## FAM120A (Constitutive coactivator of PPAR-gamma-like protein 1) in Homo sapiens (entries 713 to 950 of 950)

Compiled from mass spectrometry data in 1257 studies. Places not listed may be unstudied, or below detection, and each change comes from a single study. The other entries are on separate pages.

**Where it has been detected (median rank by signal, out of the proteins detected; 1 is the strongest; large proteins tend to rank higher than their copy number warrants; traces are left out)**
AGS cells [#2600 of 5300 (3 studies, 2000 to 2900)]
3D bone model [#2100 of 3300 (1 study)]
carotid atherosclerotic plaque [#2400 of 4400 (1 study)]
frontal lobe [#2000 of 3000 (1 study)]
cerebellum [#2300 of 3800 (3 studies, 1500 to 2700)]
embryoid bodies [#3100 of 7200 (1 study)]
NT2-D1 cells [#2600 of 4800 (1 study)]
HEK293 Flp-In cells [#3400 of 8400 (1 study)]
OMM2.5 cells [#2200 of 3400 (1 study)]
H1792 cells [#2000 of 2900 (1 study)]
Huh7 xenograft tumor (Homo sapiens with Mus musculus) [#2500 of 4400 (1 study)]
iPS cells [#3200 of 7100 (2 studies, 2900 to 3500)]
2102Ep cells [#2200 of 3200 (1 study)]
KCNR cells [#3600 of 8700 (1 study)]
Flp-In 293 cells [#3400 of 7700 (1 study)]
meninges [#2200 of 3100 (1 study)]
SK-HEP-1 cells [#2400 of 3600 (1 study)]
iPSC-derived cardiomyocytes [#3200 of 6300 (4 studies, 1900 to 3400)]
HEL cells [#3100 of 5500 (1 study)]
double-positive cells [#3200 of 5800 (1 study)]
occipital artery [#2700 of 4200 (1 study)]
telencephalic organoids [#3200 of 5900 (1 study)]
substantia nigra [#3000 of 5000 (2 studies, 2500 to 3500)]
pluripotent stem cells [#3200 of 5600 (1 study)]
neurons [#3300 of 5800 (1 study)]
pluripotent stem cell-derived neurons [#2800 of 4100 (1 study)]
intracellular in epithelial cells (Pseudomonas aeruginosa with Homo sapiens) [#2900 of 4200 (1 study)]
stem cell-derived islets [#3100 of 4700 (1 study)]
neural stem cells [#4200 of 8400 (2 studies, 3600 to 4800)]
tumor-associated macrophages [#3100 of 4700 (2 studies, 1700 to 4500)]
H9 embryonic stem cells [#3100 of 4600 (1 study)]
induced hepatocytes [#3600 of 5900 (1 study)]
brain organoids (Homo sapiens with Oropouche virus) [#3500 of 5200 (1 study)]
iPSC-derived neurons [#4400 of 8100 (3 studies, 1600 to 4500)]
stem cell-derived cerebral organoids [#3800 of 5600 (1 study)]
iPSC-derived dopaminergic neurons [#5900 of 8800 (1 study)]

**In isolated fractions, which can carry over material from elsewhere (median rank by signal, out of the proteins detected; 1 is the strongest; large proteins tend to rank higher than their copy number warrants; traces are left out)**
fibroblasts, organelles (Homo sapiens with Murine respirovirus) [#200 of 6700 (1 study)]
fibroblasts, organelles [#220 of 6700 (1 study)]
HEK293 cells, polysome fractions 11-20 [#140 of 2300 (1 study)]
HEK293 cells, polysome fractions 9-10 [#160 of 2900 (1 study)]
fibroblasts, ribosomes [#85 of 400 (1 study)]
metastatic melanoma tissue, extracellular vesicles [#410 of 6000 (1 study)]
PC-3 cells, extracellular vesicles [#400 of 3600 (1 study)]
fibroblasts, nucleus [#550 of 6600 (1 study)]
HEK293F cells, sucrose cushion pellet [#320 of 2000 (1 study)]
fibroblasts, nucleus (Homo sapiens with Murine respirovirus) [#600 of 6600 (1 study)]
monocyte-derived macrophages, cell surface [#230 of 890 (1 study)]
NCI-H358 tumoroids, extracellular matrix extract [#380 of 2500 (1 study)]
IMR-90 cells, insoluble fraction [#700 of 7300 (1 study)]
ARH-77 cells, cell surface [#430 of 2500 (1 study)]
mammary epithelial cells, ribosomes [#260 of 880 (1 study)]
SK-BR-3 cells, membranes [#430 of 2500 (1 study)]
AMO-1 cells, cell surface [#480 of 3000 (2 studies, 480 to 490)]
AC16 cells, extracellular vesicles [#400 of 2000 (1 study)]
rhabdomyosarcoma cells, membranes [#600 of 4500 (1 study)]
L363 cells, cell surface [#510 of 3000 (1 study)]
primary NK cells, extracellular vesicles [#390 of 1700 (1 study)]
cerebral cortex, microvessels [#730 of 6100 (1 study)]
BEL-1 cells, cell surface [#460 of 2300 (1 study)]
MM.1S cells, cell surface [#520 of 2900 (1 study)]
fibroblasts, cytosol [#750 of 6100 (1 study)]
retinal pigment epithelium, mitochondria-enriched fraction [#620 of 4100 (1 study)]
RPE1 cells, chromatin [#670 of 4600 (1 study)]
HEK293T cells, FUS droplets [#500 of 2400 (1 study)]
HEK293T cells, microsomes [#830 of 6400 (1 study)]
KOPN-8 cells, cell surface [#480 of 2100 (1 study)]
fibroblasts, cytosol (Homo sapiens with Murine respirovirus) [#810 of 5900 (1 study)]
liver, microsomes [#660 of 3800 (1 study)]
NCI-H358 cells in decellularized lung scaffold, extracellular matrix extract (Homo sapiens with Rattus norvegicus) [#580 of 3000 (1 study)]
SEM cells, cell surface [#520 of 2400 (1 study)]
U2OS cells, microtubule-enriched residue [#580 of 2800 (1 study)]
EBV B lymphoblastoid cells, cell surface [#590 of 2700 (1 study)]
RPMI 8226 cells, cell surface [#680 of 3400 (1 study)]
HEK293 cells, exported nanoparticle-condensate complexes [#590 of 2500 (1 study)]
HCT116 cells, nucleus [#570 of 2300 (1 study)]
H1299 cells, nuclear inclusions [#700 of 3300 (1 study)]
LNCaP cells, extracellular vesicles [#760 of 3800 (1 study)]
Huh7 cells, cytoplasm [#930 of 5700 (1 study)]
engineered vascular tissue, ECM-enriched extract (guanidine) [#1200 of 7800 (1 study)]
RPE1 cells, DNA-protein cross-links [#630 of 2200 (1 study)]
HCT116 cells, membranes [#750 of 3100 (2 studies, 690 to 820)]
LAPC-4 cells, extracellular vesicles [#1000 of 5600 (1 study)]
cancer-associated fibroblasts, culture medium [#930 of 4100 (1 study)]
MRC-5 cells, membranes [#790 of 2800 (1 study)]
U2OS cells, chromatin [#830 of 3100 (1 study)]
MDA-MB-231 cells, nucleus [#1000 of 4600 (1 study)]
RS4;11 cells, cell surface [#780 of 2600 (1 study)]
colorectal cancer cell lines, culture medium [#990 of 4100 (1 study)]
A549 cells, early endosomes (Homo sapiens with Influenza A virus) [#1400 of 7400 (1 study)]
engineered vascular tissue, soluble extract [#1500 of 8100 (1 study)]
PC-3 cells, membranes [#1100 of 4600 (1 study)]
LS1034 cells, culture medium [#1300 of 5700 (1 study)]
pancreatic cancer cell lines, culture medium [#1100 of 4100 (1 study)]
foreskin fibroblasts, nucleus [#1200 of 4500 (1 study)]
foreskin fibroblasts, cytoplasm [#1400 of 5900 (1 study)]
lung cancer cell lines, culture medium [#1200 of 4100 (1 study)]
iPSC-derived cardiac fibroblast matrix, decellularized extracellular matrix [#1500 of 5700 (1 study)]
cerebral cortex, synaptoneurosomes [#1600 of 5400 (1 study)]
A549 cells, late endosomes (Homo sapiens with Influenza A virus) [#2000 of 7200 (1 study)]
glioblastoma cells, mitochondria-associated membranes [#2000 of 7500 (1 study)]
angular gyrus, sarkosyl-insoluble fraction [#2100 of 7500 (1 study)]

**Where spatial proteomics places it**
nucleus (UniProt gives cytoplasm and cell membrane) [U2OS cells, NCI-H1568 cells, NCI-H1975 cells, NCI-H2009 cells, NCI-H727 cells, THP-1 cells]
high-density nucleosol, including ribosome [HCC827 cells, MCF7 cells, NCI-H322 cells, U251 cells]

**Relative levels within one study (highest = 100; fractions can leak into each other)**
thyroid cancer cells 100, pleura cancer cell lines 85, kidney cancer cell lines 73, upper aerodigestive tract cancer cell lines 70, down to bone cancer cell lines 32
foreskin fibroblasts 100, induced pluripotent stem cells 25, embryoid bodies 23
RKO cells 100, HT-29 cells 83, induced pluripotent stem cells 28
foreskin fibroblasts 100, embryoid bodies 39, embryonic stem cells 37
foreskin fibroblasts 100, embryoid bodies 46, embryonic stem cells 40
SEM cells cell surface 100, BEL-1 cells cell surface 97, KOPN-8 cells cell surface 89, EBV B lymphoblastoid cells cell surface 85, down to REH cells cell surface 38
KG-1a cells 100, MV4-11 cells 98, OCI-AML3 cells 97, SIG-M5 cells 92, down to ME-1 cells 37
G-361 cells 100, A375 cells 72, SH-4 cells 65, RPMI-7951 cells 59, down to SK-MEL-1 cells 39
TT cells 100, SU.86.86 cells 100, KYSE-270 cells 48, COR-L24 cells 47
foreskin fibroblasts 100, 2102Ep cells 16
SK-BR-3 cells membranes 100, PNT2 cells membranes 27, Caco-2 cells membranes 9
HUVEC 100, iPSC-derived endothelial cells 65, induced pluripotent stem cells 11
fractions of trophectoderm stem cells: nanovesicles 100, whole 71, extracellular vesicles 40
CAL-33 cells 100, Jurkat cells 67, SK-N-AS cells 64, HEK293T cells 33
SNU-387 cells 100, HuH-1 cells 67, HuH-6 cells 40, PH5CH hepatocytes 37, down to HLF cells 16
NCI-H1975 cells 100, MCF7 cells 95, Jurkat cells 65, SK-MEL-147 cells 63, down to K562 cells 31
Panc 10.05 cells 100, SW1990 cells 58, HPAC cells 55, AsPC-1 cells 53, down to PANC-1 cells 16
SNU-387 cells 100, HuH-1 cells 69, PH5CH-LTm cells 42, PH5CM-LTb1 cells 41, down to HLF cells 16
SK-OV-3 cells 100, IGROV1 cells 80, KURAMOCHI cells 79, CaOV3 cells 75, down to JHOC-5 cells 39
gastric tumor tissue 100, gastric tumor stroma 56, gastric tumor tissue immune cells 42
NOMO-1 cells 100, MOLM-16 cells 99, K562 cells 45
fractions of HEK293T cells: microsomes 100, whole 53, REEP5-positive ER membrane vesicles 53
fractions of HEK293T cells: microsomes 100, whole 41, SEC61b-positive ER membrane vesicles 36
fractions of MDA-MB-231 cells: small extracellular vesicles 100, blebbisomes 72, motile vesicles 42, large extracellular vesicles 41

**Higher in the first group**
triple-negative breast tumor vs matched adjacent non-tumor tissue [surgically resected breast tissue from patients with triple-negative breast cancer]: 1.6x (n=9)
gefitinib-resistant HCC827/GR vs parental HCC827 [human HCC827 lung adenocarcinoma cells]: 1.6x (n=3)
TGFB1 (10 ng/mL, 48 h) vs untreated [human HCCLM3 hepatocellular carcinoma cells]: 1.6x (n=3)
day 2 vs day 0 of neuronal differentiation [H9 human embryonic stem cells differentiating into induced neurons by NGN2 induction]: 1.4x (n=2)
day 4 vs day 0 of neuronal differentiation [H9 human embryonic stem cells differentiating into induced neurons by NGN2 induction]: 1.7x (n=2)
day 6 vs day 0 of neuronal differentiation [H9 human embryonic stem cells differentiating into induced neurons by NGN2 induction]: 1.3x (n=2)
JC polyomavirus infection (day 14) vs mock infection [small extracellular vesicles from the supernatant of human iPSC-derived astrocytes]: 2.3x (n=4)
JC polyomavirus infection (day 21) vs mock infection [small extracellular vesicles from the supernatant of human iPSC-derived astrocytes]: 3.5x (n=4)
JC polyomavirus infection (day 28) vs mock infection [small extracellular vesicles from the supernatant of human iPSC-derived astrocytes]: 2.9x (n=4)
day 60 vs day 5 of maturation, cTnC D65A mutant [human iPSC-derived cardiomyocytes]: 2.8x (n=3)
iPSC-derived endothelial cells (day 21) vs undifferentiated iPSCs [human iPSC-derived endothelial cells vs human induced pluripotent stem cells]: 5.9x (n=3)
day 17 of differentiation vs day 0 [human induced pluripotent stem cells differentiated into keratinocytes in culture]: 1.9x (n=5)
day 21 of differentiation vs day 0 iPSCs [human Ff-I01 iPSCs differentiated into hepatocyte-like cells in 2D culture]: 1.7x (n=3)
M1 macrophages vs monocytes [monocyte-derived myeloid cells from healthy human blood donors vs monocytes from healthy human blood donors]: 1.5x (n=3)
M2 macrophages vs monocytes [monocyte-derived myeloid cells from healthy human blood donors vs monocytes from healthy human blood donors]: 1.7x (n=3)
tamoxifen-resistant (TAMR) vs parental, both serum-starved and unstimulated [human MCF7 breast cancer cells]: 1.7x (n=3)
tamoxifen-resistant (TAMR) cells with 4-hydroxytamoxifen vs parental cells in normal medium [human MCF7 breast cancer cells]: 1.8x (n=3)
cisplatin-resistant vs cisplatin-sensitive [human MDA-MB-231 triple-negative breast cancer cells]: 1.8x (n=3)
cisplatin-resistant vs cisplatin-sensitive [human MDA-MB-231 triple-negative breast cancer cells]: 1.6x (n=3)
PMA vs untreated [human MO3.13 oligodendroglial cell line]: 1.6x (n=3)
day 120 vs day 40 in hSYN1::dTomato+ neurons [hSYN1::dTomato-positive cells FACS-sorted from telencephalic organoids grown from human H9 dual reporter stem cells]: 1.4x (n=3)
day 59 duct-like organoids vs day 13 pancreatic progenitors [pancreatic cells differentiated in vitro from human embryonic stem cell line HUES8]: 1.5x (n=3)
SW620 vs SW480 cells [human SW620 colorectal adenocarcinoma cells vs human SW480 colorectal adenocarcinoma cells]: 1.5x (n=3)
H2O2 (60 min) vs untreated [chromatin fraction of human U2OS cells]: 1.6x (n=4)

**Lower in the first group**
thalidomide-degrader-resistant vs parental [human A1847 ovarian cancer cells]: 1.6x (n=4)
SARS-CoV-2 infection vs mock [primary human brain astrocytes cultured from healthy cortical tissue]: 1.3x (n=3)
HIV-1 and SARS-CoV-2 co-infection vs mock [primary human brain astrocytes cultured from healthy cortical tissue]: 1.4x (n=3)
ARDS vs healthy control [sorted CD14++CD16- classical blood monocytes of adults]: 5.1x (n=4)
STBD1 siRNA knockdown vs control siRNA [human clear cell renal cell carcinoma (ccRCC) cell line cells]: 1.5x (n=3)
invasive carcinoma vs FOXJ1-negative epithelium [laser-microdissected epithelial cells from human fallopian tube lesions and high-grade serous carcinoma]: 1.5x (n=6)
cysteine-free medium vs complete medium (24 h) [human HEK293T cells]: 1.7x (n=4)
MG132 vs DMSO in complete medium [human HEK293T cells]: 1.6x (n=4)
MG132 vs DMSO in cysteine-free medium [human HEK293T cells]: 1.8x (n=4)
day 10 vs day 0 of neuronal differentiation [H9 human embryonic stem cells differentiating into induced neurons by NGN2 induction]: 1.4x (n=2)
day 7 of neuronal induction vs undifferentiated iPSCs [human iPSC-derived cells carrying doxycycline-inducible NGN2, cultured feeder-free]: 2.1x (n=3)
day 14 of neuronal induction vs undifferentiated iPSCs [human iPSC-derived cells carrying doxycycline-inducible NGN2, cultured feeder-free]: 1.9x (n=3)
iPSC 201B7 vs parental dermal fibroblasts [human induced pluripotent stem cells 201B7 vs human dermal fibroblasts HDF1388 in culture]: 4.2x (n=3)
day 21 of neuronal differentiation vs undifferentiated iPSCs [human KOLF2.1J iPSCs differentiated into neurons in culture]: 2.1x (n=5)
day 5 vs day 0 of doxycycline-induced NGN3 differentiation [human NGN3-inducible iPSC-derived neurons (NGN3m line) differentiated in culture]: 1.6x (n=3)
day 5 vs day 3 of doxycycline-induced NGN3 differentiation [human NGN3-inducible iPSC-derived neurons (NGN3m line) differentiated in culture]: 1.7x (n=3)
day 15 of differentiation vs day 0, wild type [human LUHMES cells differentiated towards neurons in culture]: 2.4x (n=3)
formalin-fixed paraffin-embedded vs fresh frozen preservation [WHO grade I meningioma tumour tissue from patients]: 1.6x (n=8)
pancreatoblastoma vs acinar cell carcinoma [formalin-fixed paraffin-embedded pancreas tissue from people]: 1.8x (n=10)
chronic vs acute stimulation at day 8 [in vitro stimulated primary human T cells]: 1.6x (n=3)

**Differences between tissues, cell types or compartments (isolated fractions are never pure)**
embryonal carcinoma cells vs foreskin fibroblasts [Homo sapiens]: 5.8x lower (n=3)
nucleus vs cytosol, resting cells [Homo sapiens CD4+ T cells]: 2x lower (n=3)
membrane/organelle fraction vs cytosol, resting cells [Homo sapiens CD4+ T cells]: 1.7x lower (n=3)
isolated cerebral vessels vs bulk cortical tissue [cortical brain tissue of healthy adult humans]: 2.8x higher (n=4)
nucleus vs cytoplasm in mock-infected cells [Homo sapiens cultured cells]: 7.1x higher (n=4)
supermeres vs extracellular vesicle pellet, 2D culture [conditioned medium of human DiFi colorectal cancer cells]: quantified only in EV pellet 2D (n=3)
embryonic stem cells vs foreskin fibroblasts [Homo sapiens]: quantified only in Fibroblasts (n=3)
fibroblasts vs embryonic stem cells [Homo sapiens]: 2.4x higher (n=3)
fibroblastic foci vs IPF alveoli [laser-capture microdissected formalin-fixed lung tissue from humans]: 1.9x higher (n=12)
fibroblasts vs iPSCs [Homo sapiens]: 4.1x higher (n=3)
foreskin fibroblasts vs H9 embryonic stem cells [Homo sapiens]: 2.6x higher (n=3)
foreskin fibroblasts vs HS980 embryonic stem cells [Homo sapiens]: 2.5x higher (n=3)
tumor cell regions vs cancer-associated fibroblast regions [Homo sapiens]: 1.7x higher (n=3)
microsomes vs cell lysate [human HEK293T cells expressing cleavable epitope-tagged REEP5]: 1.8x higher (n=3)
microsomes vs cell lysate [human HEK293T cells expressing cleavable epitope-tagged SEC61b]: 2.4x higher (n=3)
HepG2 cells vs PH5CH hepatocytes [Homo sapiens]: 1.7x lower (n=3)
HLE cells vs PH5CH hepatocytes [Homo sapiens]: 2x lower (n=3)
HT-29 cells vs iPSCs [Homo sapiens]: 3x higher (n=3)
HUVECs vs iPSCs [Homo sapiens]: 8.5x higher (n=3)
hiPS cells vs HEK293 cells, both carrying inducible KRAB-dCas9 [Homo sapiens]: 3.5x lower (n=3)
100,000 g pellet vs 10,000 g pellet [extracellular vesicles from conditioned medium of human Jurkat cells]: 1.8x lower (n=3)
MCF-7 vs HEK293 cells [Homo sapiens]: 3.8x higher (n=3)
MoVes vs small EVs [extracellular vesicles from human MDA-MB-231 breast cancer cells]: 2.3x lower (n=3)
hSYN1::dTomato+ neurons vs SOX2::EGFP+ progenitors at day 60 [Homo sapiens]: 1.3x lower (n=3)
hSYN1::dTomato+ neurons vs SOX2::EGFP+ progenitors at day 90 [Homo sapiens]: 1.5x lower (n=3)
hSYN1::dTomato+ neurons vs SOX2::EGFP+ progenitors at day 120 [Homo sapiens]: 1.5x lower (n=3)
RKO cells vs iPSCs [Homo sapiens]: 3.6x higher (n=3)
extracellular vesicles vs whole cell lysate [Homo sapiens trophectoderm stem cells]: 1.7x lower (n=6)

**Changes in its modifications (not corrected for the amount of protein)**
K12 acetylation (Q9NZB2): HDAC3 knockout with catalytically inactive HDAC3 vs wild type [human HAP1 cells]: 1.4x lower (n=3)
K25 ubiquitylation (GlyGly on lysine) (Q9NZB2): atrial fibrillation vs sinus rhythm [left atrial appendage tissue of patients undergoing cardiac valve surgery]: 1.6x higher (n=3)
K673 acetylation (Q9NZB2): HDAC3 knockout with catalytically inactive HDAC3 vs wild type [human HAP1 cells]: 1.4x lower (n=3)
S1023 phosphorylation (Q9NZB2): 30 min anti-IgM stimulation vs unstimulated, both with DMSO solvent [human BL-2 Burkitt lymphoma cells]: 1.7x lower (n=2)
S1023 phosphorylation (Q9NZB2): 10% serum (10 min) vs untreated [human HaCaT cells]: 1.6x lower (n=4)
S1023 phosphorylation (Q9NZB2): Salmonella infection (30 min) vs uninfected [human HCT116 cells]: 2x lower (n=3)
S1023 phosphorylation (Q9NZB2): SCF (8 min) vs untreated [human skin-derived mast cells cultured from skin]: 2.5x lower (n=3)
S1023 phosphorylation (Q9NZB2): SCF (8 min) vs untreated [human skin-derived mast cells cultured from foreskin tissue]: 2.5x lower (n=3)
S1075 phosphorylation (Q9NZB2): DYRK1A(WT)-SFB overexpression vs parental [human RPE-1 retinal pigment epithelial cells]: 2.9x higher (n=4)
S1075 phosphorylation (Q9NZB2): kinase-dead DYRK1A(K188R)-SFB vs wild-type DYRK1A-SFB overexpression [human RPE-1 retinal pigment epithelial cells]: 2.9x lower (n=4)
S30 phosphorylation (Q9NZB2): okadaic acid vs untreated [human retinal pigment epithelial cells]: 1.5x higher (n=3)
S383 phosphorylation (Q9NZB2): 10% serum (10 min) vs untreated [human HaCaT cells]: 1.6x lower (n=4)
S417 phosphorylation (Q9NZB2): cisplatin for 24 h vs untreated, V5-CT45 cells [human OVCAR5 ovarian cancer cells]: 2.6x lower (n=4)
S417 phosphorylation (Q9NZB2): vvDD-IL2 vaccinia virus infection vs mock [human PANC-1 pancreatic carcinoma cells]: 1.6x higher (n=4)
S435 phosphorylation (Q9NZB2): hypoxia and glucose deprivation vs normoxia and glucose-replete [human 5637 bladder cancer cells]: 2.4x lower (n=3)
S487 phosphorylation (Q9NZB2): vvDD-IL2 vaccinia virus infection vs mock [human PANC-1 pancreatic carcinoma cells]: 1.8x higher (n=4)
S506 phosphorylation (Q9NZB2): vvDD-IL2 vaccinia virus infection vs mock [human PANC-1 pancreatic carcinoma cells]: 1.7x higher (n=4)
S507 phosphorylation (Q9NZB2): vvDD-IL2 vaccinia virus infection vs mock [human PANC-1 pancreatic carcinoma cells]: 1.5x higher (n=4)
S510 and/or S513 phosphorylation (Q9NZB2): vvDD-IL2 vaccinia virus infection vs mock [human PANC-1 pancreatic carcinoma cells]: 1.9x higher (n=4)
S513 phosphorylation (Q9NZB2): 10% serum (10 min) vs untreated [human cardiac myocytes (HCM) in culture]: 7.9x lower (n=4)
S513 phosphorylation (Q9NZB2): monkeypox virus infection (24 h) vs mock [human foreskin fibroblast HFF-1 cells]: quantified only in MPXV 24 h (n=5)
S513 phosphorylation (Q9NZB2): kinase-dead DYRK1A(K188R)-SFB vs wild-type DYRK1A-SFB overexpression [human RPE-1 retinal pigment epithelial cells]: 1.4x lower (n=4)
S847 phosphorylation (Q9NZB2): 10% serum (10 min) vs untreated [human ML-1 cells]: 3.8x lower (n=4)
S925 phosphorylation (Q9NZB2): 10% serum (10 min) vs untreated [human HaCaT cells]: 5.9x lower (n=4)
S933 phosphorylation (Q9NZB2): monkeypox virus infection (24 h) vs mock [human foreskin fibroblast HFF-1 cells]: quantified only in MPXV 24 h (n=5)
T428 phosphorylation (Q9NZB2): LB-100 (4 µM, 12 h) vs untreated [human SW-480 colorectal adenocarcinoma cells]: 3.4x higher (n=4)
T655 phosphorylation (Q9NZB2): 10% serum (10 min) vs untreated [human ML-1 cells]: 21x lower (n=4)
T991 phosphorylation (Q9NZB2): vvDD-IL2 vaccinia virus infection vs mock [human PANC-1 pancreatic carcinoma cells]: 1.6x lower (n=4)
T991 phosphorylation (Q9NZB2): LB-100 (4 µM, 12 h) vs untreated [human SW-480 colorectal adenocarcinoma cells]: 5.8x higher (n=4)
Y1020 phosphotyrosine (Q9NZB2): BTK L528W vs wild-type BTK, both DMSO-treated [human TMD8 lymphoma cells expressing BTK]: 1.7x lower (n=2)
Y1020 phosphotyrosine (Q9NZB2): pirtobrutinib vs DMSO in wild-type BTK cells [human TMD8 lymphoma cells expressing BTK]: 2x lower (n=2)
Y1020 phosphotyrosine (Q9NZB2): pirtobrutinib vs DMSO in BTK L528W cells [human TMD8 lymphoma cells expressing BTK]: 2.1x lower (n=3)
Y431 phosphorylation (Q9NZB2): 30 min anti-IgM stimulation vs unstimulated, both with DMSO solvent [human BL-2 Burkitt lymphoma cells]: 2.7x higher (n=2)
Y431 tyrosine phosphorylation (Q9NZB2): CSK inhibitor (15 min) vs DMSO [human DOHH2 B-cell lymphoma cells]: 2x lower (n=3)
Y431 tyrosine phosphorylation (Q9NZB2): CSK inhibitor (120 min) vs DMSO [human DOHH2 B-cell lymphoma cells]: 4.1x lower (n=3)
Y431 tyrosine phosphorylation (Q9NZB2): 3-IB-PP1 (120 min) vs DMSO [human TMD8 B-cell lymphoma cells expressing analog-sensitive CSK-T266G]: 1.5x lower (n=2)
Y898 phosphotyrosine (Q9NZB2): BTK L528W vs wild-type BTK, both DMSO-treated [human TMD8 lymphoma cells expressing BTK]: 2x lower (n=2)
Y898 phosphotyrosine (Q9NZB2): pirtobrutinib vs DMSO in wild-type BTK cells [human TMD8 lymphoma cells expressing BTK]: 2.8x lower (n=2)
Y898 phosphotyrosine (Q9NZB2): pirtobrutinib vs DMSO in BTK L528W cells [human TMD8 lymphoma cells expressing BTK]: 6.7x lower (n=3)